Metabolites detected in stool of people with gastric cancer before treatment

Stool was collected from people diagnosed with gastric cancer before any surgery, chemotherapy or radiotherapy. Metabolites were extracted with a methanol–water–acetonitrile mixture and profiled by untargeted liquid chromatography–mass spectrometry in both positive and negative ion modes. Stool metabolites come from diet, host secretions and the gut microbiota, so the profile reflects all three.

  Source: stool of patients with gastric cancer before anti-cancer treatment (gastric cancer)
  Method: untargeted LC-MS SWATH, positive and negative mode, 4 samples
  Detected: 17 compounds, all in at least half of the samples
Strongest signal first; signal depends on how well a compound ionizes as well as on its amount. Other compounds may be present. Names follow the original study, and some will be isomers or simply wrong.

Glutamic acid; Oleic acid; 2-Oxindole; Urocanic acid; N-Acetylglutamic acid; Deoxyinosine; Uracil; Tyrosine; Proline; Indole-3-acetic acid; Undecanedioic acid; Benzoic acid; 2-Phenylbutyric acid; FA 20:3; Isoleukotoxin diol; Glycochenodeoxycholic acid: found in 3 of 4; 1-Methyluric acid: found in 3 of 4.

Glutamic acid and oleic acid have the strongest signals. Microbial tryptophan products, 2-oxindole and indole-3-acetic acid, are also present alongside the bile acid conjugate glycochenodeoxycholic acid.